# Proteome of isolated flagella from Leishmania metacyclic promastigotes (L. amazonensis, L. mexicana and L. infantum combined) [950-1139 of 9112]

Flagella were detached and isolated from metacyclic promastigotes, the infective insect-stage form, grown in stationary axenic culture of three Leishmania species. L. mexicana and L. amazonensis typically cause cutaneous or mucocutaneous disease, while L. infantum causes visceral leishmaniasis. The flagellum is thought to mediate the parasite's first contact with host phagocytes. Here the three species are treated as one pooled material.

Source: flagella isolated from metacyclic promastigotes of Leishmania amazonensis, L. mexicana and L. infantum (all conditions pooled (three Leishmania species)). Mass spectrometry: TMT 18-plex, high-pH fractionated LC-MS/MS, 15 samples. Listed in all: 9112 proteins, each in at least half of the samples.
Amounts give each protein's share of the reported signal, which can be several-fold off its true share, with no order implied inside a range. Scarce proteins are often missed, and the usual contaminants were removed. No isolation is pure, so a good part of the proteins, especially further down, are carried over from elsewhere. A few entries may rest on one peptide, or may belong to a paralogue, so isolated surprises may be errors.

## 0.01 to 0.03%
Gene	Accession	Protein name
152	152	
A0A075DMR4	A0A075DMR4	Phospholipid-transporting ATPase
A7XAB0	A7XAB0	Prolyl endopeptidase
CGC20_0550	A0A504XBI7	F-box domain-containing protein
CGC20_10880	A0A504Y2A3	Chloride channel protein
CGC20_11090	A0A504XZ66	Intra-flagellar transport protein 57 family protein
CGC20_11095	A0A504XXJ7	Paraflagellar rod component
CGC20_13510	A0A504X633	Cilia- and flagella-associated protein 52
CGC20_16865	A0A504XMM7	Kinesin motor domain family protein
CGC20_19905	A0A504XQD6	glutamine--fructose-6-phosphate transaminase (isomerizing)
CGC20_24120	A0A504XT87	SPFH domain / Band 7 family protein
CGC20_27110	A0A504XKH1	Dynein light chain type 1 family protein
CGC20_28685	A0A504X3H8	Dipeptidyl-peptidase 8-like serine peptidase, putative
CGC20_33720	A0A3Q8IT45	RNA binding protein, putative
CGC20_33905	A0A504XDX8	HECT-type E3 ubiquitin transferase
CGC20_35230	A0A504XEU1	Enolase_putative/GeneDB:LmjF.32.3760
CGC20_35575	A0A504XY02	MIF4G domain family protein
CGC20_36000	A0A3S5H6F4	Nucleolar protein 56
CGC20_39375	A0A3S7WV40	Elongation factor Tu GTP binding domain family protein
CGC20_6035	A0A504X4E2	non-specific serine/threonine protein kinase
CGC21_12190	A0A504X3A6	2OG-Fe(II) oxygenase family protein
CGC21_1475	A0A504XGS2	40S ribosomal protein S3
CGC21_15775	A0A3Q8IBR9	Serine/threonine-protein phosphatase 4 regulatory subunit 4
CGC21_16445	A0A504XUV7	Succinate dehydrogenase [ubiquinone] flavoprotein subunit, mitochondrial
CGC21_24285	A0A504Y9I9	dUTPase family protein
CGC21_28665	E9BL32	Aminopeptidase
CGC21_31385	A0A504XIQ2	Protein kinase domain family protein
CGC21_35070	A0A504XAX9	N-acetyltransferase B complex (NatB) non catalytic subunit family protein
CGC21_36020	A0A504XBE1	formate--tetrahydrofolate ligase
CGC21_6365	A0A504XE14	Protein kinase domain family protein
CUR178_08145	A0A836HVS4	Pyruvate kinase
HSP70	Q07437	Heat shock 70 kDa protein
LBRM2904_16.0150	A0A3P3Z2E3	Eukaryotic_translation_initiation_factor_1A
LBRM_20_0730	A4HAI9	Serine/threonine-protein phosphatase
LDBPK_353970	A0A3Q8IGK1	Sperm-tail PG-rich repeat, putative
LdCL_020012300	A0A451EJK4	Cilia- and flagella-associated protein 58 central coiled coil domain-containing protein
LdCL_060018500	A0A3S5H5V2	Pteridine transporter, putative
LDHU3_09.1890	A0A6J8F7M9	Hypothetical_protein_conserved
LDHU3_22.0210	A0A6J8FEJ1	Hypothetical_protein_conserved
LDHU3_29.3580	A0A6J8FH43	Ubiquitin carboxyl-terminal hydrolase
LDHU3_34.4200	A0A6J8FLA1	Hypothetical_protein_conserved
LDHU3_34.5740	A0A6J8FMR3	Hypothetical_protein_conserved
LDHU3_35.2280	A0A6J8FPK1	Dynein light chain roadblock
LINF_080017500	A0A6L0WLC8	Amidinotransferase_-_putative
LINF_130016900	A0A6L0WQB3	Adenylosuccinate synthetase
LINF_150005300	A0A6L0X1C4	Possible_lysine_decarboxylase_-_putative
LINF_160008700	A0A6L0X2U4	Hypothetical_protein_-_conserved
LINF_170008900	A0A6L0X7N4	Hypothetical_protein_-_conserved
LINF_180007700	A0A6L0XEQ5	Glycogen_synthase_kinase_3_-_putative
LINF_200006400	A0A6L0XKU2	Hypothetical_protein_-_conserved
LINF_210010300	A0A6L0XHU9	DnaJ_protein_-_putative
LINF_220018800	A0A6L0XIX0	MORN repeat-containing protein 5
LINF_230013300	A0A6L0XE26	MYCBP-associated_protein_family_-_putative
LINF_250009400	A0A6L0XHM8	Hypothetical_protein_-_conserved
LINF_260019400	A0A6L0XHC3	Hypothetical_protein_-_conserved
LINF_270020900	A0A6L0XGR4	Snf7_-_putative
LINF_270029200	A0A6L0XHN8	Phosducin/Thioredoxin_-_putative
LINF_270030700	A0A6L0XSF1	Obg-like ATPase 1
LINF_280013300	A0A6L0XTW1	Calmodulin-like_protein
LINF_280017600	A0A6L0XMN9	Hypothetical_protein_-_conserved
LINF_290012000	A0A6L0XIG9	Hypothetical_protein_-_conserved
LINF_290035800	A0A6L0XP77	Inosine-adenosine-guanosine-nucleosidehydrolase_-_putative
LINF_300025500	A0A6L0XVN0	Calpain-like_cysteine_peptidase_-_putative
LINF_300043100	A0A6L0XKD1	60S_acidic_ribosomal_protein_P2_-_putative
LINF_320025200	A0A6L0XNZ5	Hypothetical_protein_-_conserved
LINF_340036500	A0A6L0XZX6	Nucleoside_diphosphate_kinase_-_putative
LINF_340043000	A0A6L0Y0N4	Ankyrin_repeats_(3_copies)/Ankyrin_repeat/Ankyrin _repeats_(Many_copies)_-_putative
LINF_350016600	A0A6L0XRG6	NADH-dependent_fumarate_reductase_-_putative
LINF_350019100	A0A6L0XRK7	Peroxisome_targeting_signal_1_receptor_-_putative
LINF_360023200	A0A6L0Y2V7	Hypothetical_protein_-_conserved
LINF_360053000	A0A6L0Y2N0	Ubiquitin_protein_ligase_-_putative
LINF_360066000	A0A6L0XU94	isoleucine--tRNA ligase
LINJ.12.0665	D1GJ51	Putative surface antigen protein 2
LINJ_01_0500	A4HRH1	Aromatic amino acid beta-eliminating lyase/threonine aldolase domain-containing protein
LINJ_14_0310	A4HVX3	Proteasome subunit alpha type
LINJ_15_1060	A4HWJ8	60S ribosomal protein L6
LINJ_18_0730	A4HXU8	Putative dynein-light chain-protein
LINJ_24_2150	A4I115	Transketolase
LINJ_26_0630	A4I1Z8	protein disulfide-isomerase
LINJ_33_2470	E9AHQ2	Succinyl-CoA:3-ketoacid-coenzyme A transferase
LINJ_34_1780	A4I9Y0	IQ_calmodulin-binding_motif_containing_protein_-_putative
LinJ_34_4360	A0A381MVV1	D-isomer specific 2-hydroxyacid dehydrogenase-like protein
LINJ_35_0190	A4IAS0	Mitochondrial import inner membrane translocase subunit TIM50
LINJ_35_0990	A4IAZ4	Putative aldose 1-epimerase
LINJ_36_0120	A4ICX6	Uncharacterized protein
LINJ_36_4240	A4ICZ1	Uncharacterized protein
LINJ_36_4360	A4IE58	Uncharacterized protein
LMJF_15_0230	Q4QFF7	Lysine--tRNA ligase
LMJF_32_0450	Q4Q5P0	40S ribosomal protein S2
LMXM_02_0460	E9AJK8	Voltage-dependent anion-selective channel
LMXM_04_0450	E9AK26	Putative calpain-like cysteine peptidase
LMXM_04_0550	E9AK37	Uncharacterized protein
LMXM_08_0550	E9AMD5	Translation initiation factor-like protein
LMXM_08_29_0110	E9AM68	C2 DOCK-type domain-containing protein
LMXM_08_29_0510	E9AM28	Cofilin-like protein
LMXM_08_29_0867	E9ALY9	Guanine deaminase
LMXM_08_29_0870	E9ALY7	Succinate dehydrogenase flavoprotein subunit
LMXM_08_29_1100	E9ALW3	Uncharacterized protein
LMXM_08_29_1150	E9ALV8	protein-disulfide reductase
LMXM_08_29_2100	E9ALL3	DUF4139 domain-containing protein
LMXM_08_29_2500	E9ALH4	Vacuolar protein sorting-associated protein 4
LMXM_09_0100	E9AML1	EF-hand domain-containing protein
LMXM_09_0220	E9AMM1	VTC domain-containing protein
LMXM_10_0460	E9AN53	Leishmanolysin
LMXM_10_0890	E9AN99	peptidylprolyl isomerase
LMXM_10_1040	E9ANB4	CH-like domain-containing protein
LMXM_11_0310	E9ANH7	Uncharacterized protein
LMXM_13_1110	E9APD5	Trichohyalin-plectin-homology domain-containing protein
LMXM_13_1350	E9APF9	Adenylate kinase
LMXM_14_0100	E9APK4	Calponin-homology (CH) domain-containing protein
LMXM_14_0260	E9APL9	VWFA domain-containing protein
LMXM_14_1020	E9APU7	Uncharacterized protein
LMXM_14_1480	E9APZ6	Putative glutathione-S-transferase/glutaredoxin
LMXM_15_1330	E9AQC5	Putative actin-like protein
LMXM_16_0360	E9AQJ3	Uncharacterized protein
LMXM_16_0460	E9AQK4	Putative 60S ribosomal protein L21
LMXM_16_1200	E9AQT1	Putative cyclophilin (Putative ppiase) (Putative rotamase) (Putative peptidyl-prolyl cis-trans isomerase)
LMXM_18_0510	E9ARI8	Aconitate hydratase
LMXM_18_0560	E9ARJ3	V-type proton ATPase subunit C
LMXM_18_1080	E9ARP5	Protein kinase A catalytic subunit
LMXM_19_0710	E9AS23	malate dehydrogenase
LMXM_19_1100	E9AS61	Lebercilin domain-containing protein
LMXM_20_0810	E9AUL9	Vesicle-fusing ATPase
LMXM_21_0180	E9AUY5	CHAT domain-containing protein
LMXM_21_1050	E9AV89	Putative 60S ribosomal protein L9
LMXM_21_1710	E9AVG7	Putative cytochrome c oxidase subunit VI
LMXM_22_0300	E9AVL4	Uncharacterized protein
LMXM_22_1540	E9AVY6	Alanine--tRNA ligase
LMXM_23_1410	E9AWG1	Succinate dehydogenase/fumarate reductase N-terminal domain-containing protein
LMXM_23_1460	E9AWH8	GAF domain-containing protein
LMXM_24_1120	E9AWV3	EF-hand domain-containing protein
LMXM_24_1470	E9AWZ3	Uncharacterized protein
LMXM_24_1640	E9AX09	Fatty acyl-CoA reductase
LMXM_24_1950	E9AX41	Uncharacterized protein
LMXM_25_0200	E9AX96	Uncharacterized protein
LMXM_25_1000	E9AXH8	Uncharacterized protein
LMXM_25_1080	E9AXI7	RRM domain-containing protein
LMXM_25_1660	E9AXP7	Uncharacterized protein
LMXM_25_1680	E9AXP9	Clu domain-containing protein
LMXM_25_2450	E9ASB9	Histone H4
LMXM_26_0170	E9AXZ8	Putative 60S ribosomal protein L7
LMXM_26_0300	E9AY12	Aminopeptidase
LMXM_26_0830	E9AY61	Putative asparagine synthetase a (Putative aspartate--ammonia ligase)
LMXM_26_2000	E9AYI0	Methyltransferase type 11 domain-containing protein
LMXM_27_0880	E9AYZ0	Putative 2-oxoglutarate dehydrogenase subunit
LMXM_27_1850	E9AZ87	Paraflagellar rod protein-like protein
LMXM_28_0050	E9AZG6	Dynein regulatory complex subunit 2
LMXM_28_1240	E9AZU3	Putative p450 reductase
LMXM_28_2420	E9B063	Dihydrolipoamide acetyltransferase component of pyruvate dehydrogenase complex
LMXM_29_0460	E9B0H1	aspartate--tRNA ligase
LMXM_29_2620	E9B132	EF-hand domain-containing protein
LMXM_29_3040	E9B178	Eukaryotic translation initiation factor 3 subunit 7-like protein
LMXM_29_3240	E9B199	glutamate--tRNA ligase
LMXM_30_1130	E9B1R0	Putative N-acyl-L-amino acid amidohydrolase
LMXM_30_1720	E9B1X2	Cullin family profile domain-containing protein
LMXM_30_2270	E9B228	Uncharacterized protein
LMXM_30_2600	E9B259	Calreticulin
LMXM_31_0460	E9B2G7	Putative prostaglandin f synthase
LMXM_31_1200	E9B2P5	Proteasome regulatory non-ATP-ase subunit,putative
LMXM_31_1220	E9B2P7	Uncharacterized protein
LMXM_31_1930	E9B2X1	DUF4201 domain-containing protein
LMXM_31_2890	E9B369	SNAP protein
LMXM_32_0140	E9B3J2	Uncharacterized protein
LMXM_32_0210	E9B3J9	Integral membrane protein
LMXM_32_2150	E9B453	Uncharacterized protein
LMXM_32_2240	E9B463	Uncharacterized protein
LMXM_33_2190	E9B505	Putative dual specificity protein phosphatase
LMXM_34_0030	E9B5P1	Pyruvate kinase
LMXM_34_0100	E9B5P8	Uncharacterized protein
LMXM_34_0820	E9B5W2	Putative aspartate aminotransferase
LMXM_34_0950	E9B5X5	PSP1 C-terminal domain-containing protein
LMXM_34_1130	E9B5Z2	dolichyl-diphosphooligosaccharide--protein glycotransferase
LMXM_34_1460	E9B625	Mitochondrial carrier protein
LMXM_34_1470	E9B626	Putative choline/ethanolamine kinase
LMXM_34_4390	E9B6W9	TAX-1
LMXM_34_4850	E9B713	Proteasome subunit alpha type
LMXM_34_5330	E9B759	Putative isomerase (Isopentenyl-diphosphate delta-isomerase,putative)
LMXM_36_0050	E9ASC2	Putative PUF1
LMXM_36_0750	E9ASJ5	Uncharacterized protein
LMXM_36_1000	E9ASM0	Intraflagellar transport protein 122 homolog
LMXM_36_1400	E9ASR0	Cilia- and flagella-associated protein 36
LMXM_36_2840	E9AT61	Phytochelatin synthase
LMXM_36_3470	E9ATC6	oxoglutarate dehydrogenase (succinyl-transferring)
LMXM_36_4510	E9ATN5	Putative 60S ribosomal protein L18
LMXM_36_5110	E9ATU5	CCDC81 HU domain-containing protein
LMXM_36_5120	E9ATU6	Small ribosomal subunit protein uS2
LMXM_36_6290	E9AU63	Glucose transporter, lmgt2
LSCM1_04877	A0A836GXX7	DUF1935 domain-containing protein
LSCM4_00709	A0A836G312	Spindle assembly abnormal protein 6 N-terminal domain-containing protein
P42865	P42865	Probable quinone oxidoreductase